**STI1 domain-containing protein (LOC101268416) in Solanum lycopersicum**

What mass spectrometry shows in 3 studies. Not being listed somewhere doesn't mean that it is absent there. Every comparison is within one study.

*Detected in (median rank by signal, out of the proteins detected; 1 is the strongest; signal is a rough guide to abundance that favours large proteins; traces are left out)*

• leaf | #340 of 2100 (1 study)
• stamen | #510 of 2100 (1 study)

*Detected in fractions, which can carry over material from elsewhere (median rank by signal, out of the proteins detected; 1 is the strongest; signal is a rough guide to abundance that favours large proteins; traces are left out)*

• phloem exudate | #320 of 1900 (1 study)